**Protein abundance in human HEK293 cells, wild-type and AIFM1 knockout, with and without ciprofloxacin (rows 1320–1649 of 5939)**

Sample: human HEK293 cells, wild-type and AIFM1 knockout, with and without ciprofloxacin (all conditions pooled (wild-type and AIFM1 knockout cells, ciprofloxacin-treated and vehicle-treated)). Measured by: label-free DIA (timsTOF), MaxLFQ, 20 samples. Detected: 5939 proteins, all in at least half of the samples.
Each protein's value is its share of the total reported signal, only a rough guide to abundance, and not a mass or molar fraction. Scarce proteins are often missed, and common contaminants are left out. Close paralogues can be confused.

| Rank | Gene name | Protein | Share (%) |
| --- | --- | --- | --- |
| 1320 | NNT | NAD(P) transhydrogenase, mitochondrial | 0.014 |
| 1321 | SUCLG2 | Succinate--CoA ligase [GDP-forming] subunit beta, mitochondrial | 0.014 |
| 1322 | ASPH | Aspartyl/asparaginyl beta-hydroxylase | 0.014 |
| 1323 | PAK2 | Serine/threonine-protein kinase PAK 2 | 0.014 |
| 1324 | GCAT | 2-amino-3-ketobutyrate coenzyme A ligase, mitochondrial | 0.014 |
| 1325 | NUDT1 | Oxidized purine nucleoside triphosphate hydrolase | 0.014 |
| 1326 | TMED4 | Transmembrane emp24 domain-containing protein 4 | 0.014 |
| 1327 | KIF1A | Kinesin-like protein KIF1A | 0.014 |
| 1328 | SKP1 | S-phase kinase-associated protein 1 | 0.014 |
| 1329 | RANGAP1 | Ran GTPase-activating protein 1 | 0.014 |
| 1330 | PPP1CB | Serine/threonine-protein phosphatase PP1-beta catalytic subunit | 0.014 |
| 1331 | UFM1 | Ubiquitin-fold modifier 1 | 0.014 |
| 1332 | VPS36 | Vacuolar protein-sorting-associated protein 36 | 0.014 |
| 1333 | ELP2 | Elongator complex protein 2 | 0.014 |
| 1334 | CYFIP1 | Cytoplasmic FMR1-interacting protein 1 | 0.014 |
| 1335 | RPA3 | Replication protein A 14 kDa subunit | 0.014 |
| 1336 | CZIB | CXXC motif containing zinc binding protein | 0.014 |
| 1337 | RFC5 | Replication factor C subunit 5 | 0.014 |
| 1338 | PEX3 | Peroxisomal biogenesis factor 3 | 0.014 |
| 1339 | SPTBN1 | Spectrin beta chain, non-erythrocytic 1 | 0.014 |
| 1340 | AASDHPPT | L-aminoadipate-semialdehyde dehydrogenase-phosphopantetheinyl transferase | 0.014 |
| 1341 | PDXK | Pyridoxal kinase | 0.014 |
| 1342 | SSB | Lupus La protein | 0.014 |
| 1343 | CLASP2 | CLIP-associating protein 2 | 0.014 |
| 1344 | AP3S1 | AP-3 complex subunit sigma-1 | 0.014 |
| 1345 | RANBP1 | Ran-specific GTPase-activating protein | 0.014 |
| 1346 | ECPAS | Proteasome adapter and scaffold protein ECM29 | 0.014 |
| 1347 | GNB1L | Guanine nucleotide-binding protein subunit beta-like protein 1 | 0.014 |
| 1348 | GPHN | Gephyrin | 0.014 |
| 1349 | RPS21 | Small ribosomal subunit protein eS21 | 0.014 |
| 1350 | TARS2 | Threonine--tRNA ligase, mitochondrial | 0.014 |
| 1351 | EIF4G3 | Eukaryotic translation initiation factor 4 gamma 3 | 0.014 |
| 1352 | WDHD1 | WD repeat and HMG-box DNA-binding protein 1 | 0.014 |
| 1353 | METTL13 | eEF1A lysine and N-terminal methyltransferase | 0.014 |
| 1354 | SCP2 | Sterol carrier protein 2 | 0.014 |
| 1355 | GMFB | Glia maturation factor beta | 0.014 |
| 1356 | COPZ1 | Coatomer subunit zeta-1 | 0.014 |
| 1357 | ZC3HAV1 | Zinc finger CCCH-type antiviral protein 1 | 0.013 |
| 1358 | SNRPF | Small nuclear ribonucleoprotein F | 0.013 |
| 1359 | PTBP2 | Polypyrimidine tract-binding protein 2 | 0.013 |
| 1360 | CWF19L1 | CWF19-like protein 1 | 0.013 |
| 1361 | DNAJC13 | DnaJ homolog subfamily C member 13 | 0.013 |
| 1362 | THUMPD3 | tRNA (guanine(6)-N(2))-methyltransferase THUMP3 | 0.013 |
| 1363 | ILF3 | Interleukin enhancer-binding factor 3 | 0.013 |
| 1364 | OSBPL11 | Oxysterol-binding protein-related protein 11 | 0.013 |
| 1365 | SPTLC1 | Serine palmitoyltransferase 1 | 0.013 |
| 1366 | RAVER1 | Ribonucleoprotein PTB-binding 1 | 0.013 |
| 1367 | NTPCR | Cancer-related nucleoside-triphosphatase | 0.013 |
| 1368 | RAB9A | Ras-related protein Rab-9A | 0.013 |
| 1369 | PBK | Lymphokine-activated killer T-cell-originated protein kinase | 0.013 |
| 1370 | TARBP1 | tRNA (guanosine(18)-2'-O)-methyltransferase TARBP1 | 0.013 |
| 1371 | SART3 | Spliceosome associated factor 3, U4/U6 recycling protein | 0.013 |
| 1372 | SEC61A2 | Protein transport protein Sec61 subunit alpha isoform 2 | 0.013 |
| 1373 | UCHL5 | Ubiquitin carboxyl-terminal hydrolase isozyme L5 | 0.013 |
| 1374 | DPYSL5 | Dihydropyrimidinase-related protein 5 | 0.013 |
| 1375 | NIT2 | Omega-amidase NIT2 | 0.013 |
| 1376 | ADD1 | Alpha-adducin | 0.013 |
| 1377 | SNX27 | Sorting nexin-27 | 0.013 |
| 1378 | SCRIB | Protein scribble homolog | 0.013 |
| 1379 | UBE2L3 | Ubiquitin-conjugating enzyme E2 L3 | 0.013 |
| 1380 | SF3A3 | Splicing factor 3A subunit 3 | 0.013 |
| 1381 | UBR5 | E3 ubiquitin-protein ligase UBR5 | 0.013 |
| 1382 | ACOT1 | Acyl-coenzyme A thioesterase 1 | 0.013 |
| 1383 | EIF4E | Eukaryotic translation initiation factor 4E | 0.013 |
| 1384 | TMEM263 | Transmembrane protein 263 | 0.013 |
| 1385 | CIRBP | Cold-inducible RNA-binding protein | 0.013 |
| 1386 | AKT1S1 | Proline-rich AKT1 substrate 1 | 0.013 |
| 1387 | IARS2 | Isoleucine--tRNA ligase, mitochondrial | 0.013 |
| 1388 | PHF6 | PHD finger protein 6 | 0.013 |
| 1389 | CTH | Cystathionine gamma-lyase | 0.013 |
| 1390 | SCO2 | Protein SCO2 homolog, mitochondrial | 0.013 |
| 1391 | ARL8A | ADP-ribosylation factor-like protein 8A | 0.013 |
| 1392 | POLR2C | DNA-directed RNA polymerase II subunit RPB3 | 0.013 |
| 1393 | RNF20 | E3 ubiquitin-protein ligase BRE1A | 0.013 |
| 1394 | PDCL | Phosducin-like protein | 0.013 |
| 1395 | ARIH2 | E3 ubiquitin-protein ligase ARIH2 | 0.013 |
| 1396 | ITSN1 | Intersectin-1 | 0.013 |
| 1397 | PCYOX1 | Prenylcysteine oxidase 1 | 0.013 |
| 1398 | CYB5R1 | NADH-cytochrome b5 reductase 1 | 0.013 |
| 1399 | RAB21 | Ras-related protein Rab-21 | 0.013 |
| 1400 | CAT | Catalase | 0.013 |
| 1401 | MED23 | Mediator of RNA polymerase II transcription subunit 23 | 0.013 |
| 1402 | UNC119B | Protein unc-119 homolog B | 0.013 |
| 1403 | MTR | Methionine synthase | 0.013 |
| 1404 | SH3BGRL | Adapter SH3BGRL | 0.013 |
| 1405 | ESYT2 | Extended synaptotagmin-2 | 0.013 |
| 1406 | ECH1 | Delta(3,5)-Delta(2,4)-dienoyl-CoA isomerase, mitochondrial | 0.013 |
| 1407 | CDK9 | Cyclin-dependent kinase 9 | 0.013 |
| 1408 | P3H1 | Prolyl 3-hydroxylase 1 | 0.013 |
| 1409 | EMC4 | ER membrane protein complex subunit 4 | 0.013 |
| 1410 | GTF2E1 | General transcription factor IIE subunit 1 | 0.013 |
| 1411 | SNW1 | SNW domain-containing protein 1 | 0.013 |
| 1412 | WDR82 | WD repeat-containing protein 82 | 0.013 |
| 1413 | PSMF1 | Proteasome inhibitor PI31 subunit | 0.013 |
| 1414 | DNAAF5 | Dynein axonemal assembly factor 5 | 0.013 |
| 1415 | RPL7A | Large ribosomal subunit protein eL8 | 0.013 |
| 1416 | NUP37 | Nucleoporin Nup37 | 0.013 |
| 1417 | UGGT1 | UDP-glucose:glycoprotein glucosyltransferase 1 | 0.013 |
| 1418 | RANBP2 | E3 SUMO-protein ligase RanBP2 | 0.013 |
| 1419 | HADH | Hydroxyacyl-coenzyme A dehydrogenase, mitochondrial | 0.013 |
| 1420 | UBTF | Nucleolar transcription factor 1 | 0.013 |
| 1421 | PHF5A | PHD finger-like domain-containing protein 5A | 0.013 |
| 1422 | SCCPDH | Saccharopine dehydrogenase-like oxidoreductase | 0.013 |
| 1423 | NCBP1 | Nuclear cap-binding protein subunit 1 | 0.013 |
| 1424 | FHL3 | Four and a half LIM domains protein 3 | 0.013 |
| 1425 | UBA5 | Ubiquitin-like modifier-activating enzyme 5 | 0.013 |
| 1426 | ERC1 | ELKS/Rab6-interacting/CAST family member 1 | 0.013 |
| 1427 | HK2 | Hexokinase-2 | 0.013 |
| 1428 | RAD21 | Double-strand-break repair protein rad21 homolog | 0.013 |
| 1429 | ANKZF1 | tRNA endonuclease ANKZF1 | 0.013 |
| 1430 | TRMT2A | tRNA (uracil-5-)-methyltransferase homolog A | 0.013 |
| 1431 | IDE | Insulin-degrading enzyme | 0.013 |
| 1432 | PSMC5 | 26S proteasome regulatory subunit 8 | 0.013 |
| 1433 | LMF2 | Lipase maturation factor 2 | 0.013 |
| 1434 | GMDS | GDP-mannose 4,6 dehydratase | 0.013 |
| 1435 | JAM3 | Junctional adhesion molecule C | 0.013 |
| 1436 | ANK3 | Ankyrin-3 | 0.013 |
| 1437 | TMEM115 | Transmembrane protein 115 | 0.013 |
| 1438 | STAT3 | Signal transducer and activator of transcription 3 | 0.013 |
| 1439 | PRPF4 | U4/U6 small nuclear ribonucleoprotein Prp4 | 0.013 |
| 1440 | MAP3K4 | Mitogen-activated protein kinase kinase kinase 4 | 0.013 |
| 1441 | CDC123 | Translation initiation factor eIF2 assembly protein | 0.013 |
| 1442 | WDR70 | WD repeat-containing protein 70 | 0.013 |
| 1443 | PPP1R12A | Protein phosphatase 1 regulatory subunit 12A | 0.013 |
| 1444 | PRRC1 | Protein PRRC1 | 0.013 |
| 1445 | LSR | Lipolysis-stimulated lipoprotein receptor | 0.013 |
| 1446 | EPB41L3 | Band 4.1-like protein 3 | 0.013 |
| 1447 | PRAF2 | PRA1 family protein 2 | 0.013 |
| 1448 | ZPR1 | Zinc finger protein ZPR1 | 0.013 |
| 1449 | RAB13 | Ras-related protein Rab-13 | 0.013 |
| 1450 | STK26 | Serine/threonine-protein kinase 26 | 0.013 |
| 1451 | GALM | Galactose mutarotase | 0.013 |
| 1452 | NUP188 | Nucleoporin NUP188 | 0.013 |
| 1453 | CDC5L | Cell division cycle 5-like protein | 0.013 |
| 1454 | CDAN1 | Codanin-1 | 0.013 |
| 1455 | NLE1 | Notchless protein homolog 1 | 0.013 |
| 1456 | RNF138 | E3 ubiquitin-protein ligase RNF138 | 0.013 |
| 1457 | PELP1 | Proline-, glutamic acid- and leucine-rich protein 1 | 0.013 |
| 1458 | NCKAP1 | Nck-associated protein 1 | 0.013 |
| 1459 | ABCF3 | ATP-binding cassette sub-family F member 3 | 0.013 |
| 1460 | RAB8B | Ras-related protein Rab-8B | 0.013 |
| 1461 | TTC4 | Tetratricopeptide repeat protein 4 | 0.013 |
| 1462 | ACADSB | Short/branched chain specific acyl-CoA dehydrogenase, mitochondrial | 0.012 |
| 1463 | ARFGAP1 | ADP-ribosylation factor GTPase-activating protein 1 | 0.012 |
| 1464 | HDGF | Hepatoma-derived growth factor | 0.012 |
| 1465 | NAA15 | N-alpha-acetyltransferase 15, NatA auxiliary subunit | 0.012 |
| 1466 | ERP44 | Endoplasmic reticulum resident protein 44 | 0.012 |
| 1467 | AIFM1 | Apoptosis-inducing factor 1, mitochondrial | 0.012 |
| 1468 | NME1 | Nucleoside diphosphate kinase A | 0.012 |
| 1469 | PNISR | Arginine/serine-rich protein PNISR | 0.012 |
| 1470 | RAB3GAP1 | Rab3 GTPase-activating protein catalytic subunit | 0.012 |
| 1471 | HLTF | Helicase-like transcription factor | 0.012 |
| 1472 | LONP1 | Lon protease homolog, mitochondrial | 0.012 |
| 1473 | HS1BP3 | HCLS1-binding protein 3 | 0.012 |
| 1474 | ARIH1 | E3 ubiquitin-protein ligase ARIH1 | 0.012 |
| 1475 | TRMT1 | tRNA (guanine(26)-N(2))-dimethyltransferase | 0.012 |
| 1476 | AP1G1 | AP-1 complex subunit gamma-1 | 0.012 |
| 1477 | RPL35A | Large ribosomal subunit protein eL33 | 0.012 |
| 1478 | MRE11 | Double-strand break repair protein MRE11 | 0.012 |
| 1479 | ISOC1 | Isochorismatase domain-containing protein 1 | 0.012 |
| 1480 | TJP2 | Tight junction protein 2 | 0.012 |
| 1481 | L2HGDH | L-2-hydroxyglutarate dehydrogenase, mitochondrial | 0.012 |
| 1482 | SETD7 | Histone-lysine N-methyltransferase SETD7 | 0.012 |
| 1483 | EMG1 | Ribosomal RNA small subunit methyltransferase NEP1 | 0.012 |
| 1484 | GLB1 | Beta-galactosidase | 0.012 |
| 1485 | PPP3CA | Protein phosphatase 3 catalytic subunit alpha | 0.012 |
| 1486 | LRRC40 | Leucine-rich repeat-containing protein 40 | 0.012 |
| 1487 | ABRAXAS2 | BRISC complex subunit Abraxas 2 | 0.012 |
| 1488 | SMCHD1 | Structural maintenance of chromosomes flexible hinge domain-containing protein 1 | 0.012 |
| 1489 | NUP210 | Nuclear pore membrane glycoprotein 210 | 0.012 |
| 1490 | AKAP1 | A-kinase anchor protein 1, mitochondrial | 0.012 |
| 1491 | GNPDA1 | Glucosamine-6-phosphate deaminase 1 | 0.012 |
| 1492 | LACTB2 | Endoribonuclease LACTB2 | 0.012 |
| 1493 | ARPIN | Arpin | 0.012 |
| 1494 | NOPCHAP1 | NOP protein chaperone 1 | 0.012 |
| 1495 | AGPS | Alkyldihydroxyacetonephosphate synthase, peroxisomal | 0.012 |
| 1496 | NUDT11 | Diphosphoinositol polyphosphate phosphohydrolase 3-beta | 0.012 |
| 1497 | SUSD5 | Sushi domain-containing protein 5 | 0.012 |
| 1498 | TTN | Titin | 0.012 |
| 1499 | MAPK9 | Mitogen-activated protein kinase 9 | 0.012 |
| 1500 | COX5B | Cytochrome c oxidase subunit 5B, mitochondrial | 0.012 |
| 1501 | PRKAA1 | 5'-AMP-activated protein kinase catalytic subunit alpha-1 | 0.012 |
| 1502 | GTF3C2 | General transcription factor 3C polypeptide 2 | 0.012 |
| 1503 | CARM1 | Histone-arginine methyltransferase CARM1 | 0.012 |
| 1504 | YTHDF3 | YTH domain-containing family protein 3 | 0.012 |
| 1505 | CNOT1 | CCR4-NOT transcription complex subunit 1 | 0.012 |
| 1506 | ACO1 | Cytoplasmic aconitate hydratase | 0.012 |
| 1507 | UBXN4 | UBX domain-containing protein 4 | 0.012 |
| 1508 | POLA2 | DNA polymerase alpha subunit B | 0.012 |
| 1509 | PALS2 | Protein PALS2 | 0.012 |
| 1510 | ATP1B1 | Sodium/potassium-transporting ATPase subunit beta-1 | 0.012 |
| 1511 | NCAPG | Condensin complex subunit 3 | 0.012 |
| 1512 | RNASEH2C | Ribonuclease H2 subunit C | 0.012 |
| 1513 | AQR | RNA helicase aquarius | 0.012 |
| 1514 | AGFG1 | Arf-GAP domain and FG repeat-containing protein 1 | 0.012 |
| 1515 | EXOSC2 | Exosome complex component RRP4 | 0.012 |
| 1516 | ANXA2 | Annexin A2 | 0.012 |
| 1517 | FKBP2 | Peptidyl-prolyl cis-trans isomerase FKBP2 | 0.012 |
| 1518 | NAGK | N-acetyl-D-glucosamine kinase | 0.012 |
| 1519 | PAAF1 | Proteasomal ATPase-associated factor 1 | 0.012 |
| 1520 | HDAC6 | Protein deacetylase HDAC6 | 0.012 |
| 1521 | PIP4K2C | Phosphatidylinositol 5-phosphate 4-kinase type-2 gamma | 0.012 |
| 1522 | CIP2A | Protein CIP2A | 0.012 |
| 1523 | LSM12 | Protein LSM12 | 0.012 |
| 1524 | SAFB2 | Scaffold attachment factor B2 | 0.012 |
| 1525 | FBXO22 | F-box only protein 22 | 0.012 |
| 1526 | CBL | E3 ubiquitin-protein ligase CBL | 0.012 |
| 1527 | ATG7 | Ubiquitin-like modifier-activating enzyme ATG7 | 0.012 |
| 1528 | VAMP7 | Vesicle-associated membrane protein 7 | 0.012 |
| 1529 | HBS1L | HBS1-like protein | 0.012 |
| 1530 | POLE | DNA polymerase epsilon catalytic subunit A | 0.012 |
| 1531 | ASH2L | Set1/Ash2 histone methyltransferase complex subunit ASH2 | 0.012 |
| 1532 | GPAA1 | GPI-anchor transamidase component GPAA1 | 0.012 |
| 1533 | ALDH16A1 | Aldehyde dehydrogenase family 16 member A1 | 0.012 |
| 1534 | PGM2 | Phosphopentomutase | 0.012 |
| 1535 | ELOC | Elongin-C | 0.012 |
| 1536 | KPNA1 | Importin subunit alpha-5 | 0.012 |
| 1537 | GTF2A2 | Transcription initiation factor IIA subunit 2 | 0.012 |
| 1538 | CSNK2A2 | Casein kinase II subunit alpha' | 0.012 |
| 1539 | PIGK | GPI-anchor transamidase | 0.012 |
| 1540 | SLC4A1AP | Kanadaptin | 0.012 |
| 1541 | RABGGTB | Geranylgeranyl transferase type-2 subunit beta | 0.012 |
| 1542 | TNKS1BP1 | 182 kDa tankyrase-1-binding protein | 0.012 |
| 1543 | MYH11 | Myosin-11 | 0.012 |
| 1544 | RBM22 | Pre-mRNA-splicing factor RBM22 | 0.012 |
| 1545 | PFDN2 | Prefoldin subunit 2 | 0.012 |
| 1546 | CORO1C | Coronin-1C | 0.012 |
| 1547 | RADX | RPA-related protein RADX | 0.012 |
| 1548 | TAOK3 | Serine/threonine-protein kinase TAO3 | 0.012 |
| 1549 | RAB5A | Ras-related protein Rab-5A | 0.012 |
| 1550 | NOP58 | Nucleolar protein 58 | 0.012 |
| 1551 | PEF1 | Peflin | 0.012 |
| 1552 | YWHAG | 14-3-3 protein gamma | 0.012 |
| 1553 | RBM15 | RNA-binding protein 15 | 0.012 |
| 1554 | URI1 | Unconventional prefoldin RPB5 interactor 1 | 0.012 |
| 1555 | UQCRC2 | Cytochrome b-c1 complex subunit 2, mitochondrial | 0.012 |
| 1556 | CHCHD3 | MICOS complex subunit MIC19 | 0.012 |
| 1557 | PABPN1 | Polyadenylate-binding protein 2 | 0.012 |
| 1558 | TRPS1 | Zinc finger transcription factor Trps1 | 0.012 |
| 1559 | SUCLG1 | Succinate--CoA ligase [ADP/GDP-forming] subunit alpha, mitochondrial | 0.012 |
| 1560 | RPIA | Ribose-5-phosphate isomerase | 0.012 |
| 1561 | ADD3 | Gamma-adducin | 0.012 |
| 1562 | CYB5B | Cytochrome b5 type B | 0.012 |
| 1563 | BCKDHA | 2-oxoisovalerate dehydrogenase subunit alpha, mitochondrial | 0.012 |
| 1564 | TLK2 | Serine/threonine-protein kinase tousled-like 2 | 0.012 |
| 1565 | MAGED1 | Melanoma-associated antigen D1 | 0.012 |
| 1566 | CYB5A | Cytochrome b5 | 0.012 |
| 1567 | MPI | Mannose-6-phosphate isomerase | 0.012 |
| 1568 | SBNO1 | Protein strawberry notch homolog 1 | 0.012 |
| 1569 | DICER1 | Endoribonuclease Dicer | 0.012 |
| 1570 | NIT1 | Deaminated glutathione amidase | 0.012 |
| 1571 | RSRC2 | Arginine/serine-rich coiled-coil protein 2 | 0.011 |
| 1572 | DNAJC2 | DnaJ homolog subfamily C member 2 | 0.011 |
| 1573 | IRF3 | Interferon regulatory factor 3 | 0.011 |
| 1574 | OSBPL8 | Oxysterol-binding protein-related protein 8 | 0.011 |
| 1575 | PAPOLA | Poly(A) polymerase alpha | 0.011 |
| 1576 | HDAC1 | Histone deacetylase 1 | 0.011 |
| 1577 | CHEK2 | Serine/threonine-protein kinase Chk2 | 0.011 |
| 1578 | CC2D1B | Coiled-coil and C2 domain-containing protein 1B | 0.011 |
| 1579 | HSPB1 | Heat shock protein beta-1 | 0.011 |
| 1580 | SNRNP27 | U4/U6.U5 small nuclear ribonucleoprotein 27 kDa protein | 0.011 |
| 1581 | ACAA1 | 3-ketoacyl-CoA thiolase, peroxisomal | 0.011 |
| 1582 | SKIC3 | Superkiller complex protein 3 | 0.011 |
| 1583 | SRP54 | Signal recognition particle subunit SRP54 | 0.011 |
| 1584 | ENOPH1 | Enolase-phosphatase E1 | 0.011 |
| 1585 | NCBP2 | Nuclear cap-binding protein subunit 2 | 0.011 |
| 1586 | GRIPAP1 | GRIP1-associated protein 1 | 0.011 |
| 1587 | ATP6V0A1 | V-type proton ATPase 116 kDa subunit a 1 | 0.011 |
| 1588 | UFL1 | E3 UFM1-protein ligase 1 | 0.011 |
| 1589 | RBBP5 | Retinoblastoma-binding protein 5 | 0.011 |
| 1590 | CORO7 | Coronin-7 | 0.011 |
| 1591 | GABARAPL2 | Gamma-aminobutyric acid receptor-associated protein-like 2 | 0.011 |
| 1592 | BLVRB | Flavin reductase (NADPH) | 0.011 |
| 1593 | TALDO1 | Transaldolase | 0.011 |
| 1594 | PSMG2 | Proteasome assembly chaperone 2 | 0.011 |
| 1595 | ATP6V0D1 | V-type proton ATPase subunit d 1 | 0.011 |
| 1596 | PARD6B | Partitioning defective 6 homolog beta | 0.011 |
| 1597 | ALG1 | Chitobiosyldiphosphodolichol beta-mannosyltransferase | 0.011 |
| 1598 | ANXA6 | Annexin A6 | 0.011 |
| 1599 | CPSF1 | Cleavage and polyadenylation specificity factor subunit 1 | 0.011 |
| 1600 | GOLGB1 | Golgin subfamily B member 1 | 0.011 |
| 1601 | DPH5 | Diphthine methyl ester synthase | 0.011 |
| 1602 | NAA10 | N-alpha-acetyltransferase 10 | 0.011 |
| 1603 | MRPL9 | Large ribosomal subunit protein bL9m | 0.011 |
| 1604 | MYO9B | Unconventional myosin-IXb | 0.011 |
| 1605 | COX15 | Heme A synthase COX15 | 0.011 |
| 1606 | IFT27 | Intraflagellar transport protein 27 homolog | 0.011 |
| 1607 | RPL23A | Large ribosomal subunit protein uL23 | 0.011 |
| 1608 | GYG1 | Glycogenin-1 | 0.011 |
| 1609 | ZBTB10 | Zinc finger and BTB domain-containing protein 10 | 0.011 |
| 1610 | XRCC1 | DNA repair protein XRCC1 | 0.011 |
| 1611 | CAPN7 | Calpain-7 | 0.011 |
| 1612 | PCYT1A | Choline-phosphate cytidylyltransferase A | 0.011 |
| 1613 | MIER1 | Mesoderm induction early response protein 1 | 0.011 |
| 1614 | TIMM17B | Mitochondrial import inner membrane translocase subunit Tim17-B | 0.011 |
| 1615 | NUDCD3 | NudC domain-containing protein 3 | 0.011 |
| 1616 | ACOT13 | Acyl-coenzyme A thioesterase 13 | 0.011 |
| 1617 | SLC7A1 | High affinity cationic amino acid transporter 1 | 0.011 |
| 1618 | BUD23 | 18S rRNA (guanine-N(7))-methyltransferase | 0.011 |
| 1619 | LSG1 | Large subunit GTPase 1 homolog | 0.011 |
| 1620 | DNAJC11 | DnaJ homolog subfamily C member 11 | 0.011 |
| 1621 | BTF3 | Transcription factor BTF3 | 0.011 |
| 1622 | AGPAT2 | 1-acyl-sn-glycerol-3-phosphate acyltransferase beta | 0.011 |
| 1623 | SLC25A12 | Electrogenic aspartate/glutamate antiporter SLC25A12, mitochondrial | 0.011 |
| 1624 | CPSF2 | Cleavage and polyadenylation specificity factor subunit 2 | 0.011 |
| 1625 | MRPL21 | Large ribosomal subunit protein bL21m | 0.011 |
| 1626 | EIF3E | Eukaryotic translation initiation factor 3 subunit E | 0.011 |
| 1627 | ERCC6L | DNA excision repair protein ERCC-6-like | 0.011 |
| 1628 | MICOS13 | MICOS complex subunit MIC13 | 0.011 |
| 1629 | TXNDC5 | Thioredoxin domain-containing protein 5 | 0.011 |
| 1630 | GMNN | Geminin | 0.011 |
| 1631 | WDR44 | WD repeat-containing protein 44 | 0.011 |
| 1632 | MCU | Calcium uniporter protein, mitochondrial | 0.011 |
| 1633 | PSMC6 | 26S proteasome regulatory subunit 10B | 0.011 |
| 1634 | HNRNPA0 | Heterogeneous nuclear ribonucleoprotein A0 | 0.011 |
| 1635 | EXOC4 | Exocyst complex component 4 | 0.011 |
| 1636 | CIAO2B | Cytosolic iron-sulfur assembly component 2B | 0.011 |
| 1637 | TBL1XR1 | F-box-like/WD repeat-containing protein TBL1XR1 | 0.011 |
| 1638 | BIRC6 | Dual E2 ubiquitin-conjugating enzyme/E3 ubiquitin-protein ligase BIRC6 | 0.011 |
| 1639 | DHX36 | ATP-dependent DNA/RNA helicase DHX36 | 0.011 |
| 1640 | MIA3 | Transport and Golgi organization protein 1 homolog | 0.011 |
| 1641 | HINT1 | Adenosine 5'-monophosphoramidase HINT1 | 0.011 |
| 1642 | BOP1 | Ribosome biogenesis protein BOP1 | 0.011 |
| 1643 | MIGA1 | Mitoguardin 1 | 0.011 |
| 1644 | ABI1 | Abl interactor 1 | 0.011 |
| 1645 | SAAL1 | Protein SAAL1 | 0.011 |
| 1646 | CHTF18 | Chromosome transmission fidelity protein 18 homolog | 0.011 |
| 1647 | ETFDH | Electron transfer flavoprotein-ubiquinone oxidoreductase, mitochondrial | 0.011 |
| 1648 | NT5DC2 | 5'-nucleotidase domain-containing protein 2 | 0.011 |
| 1649 | STRN4 | Striatin-4 | 0.011 |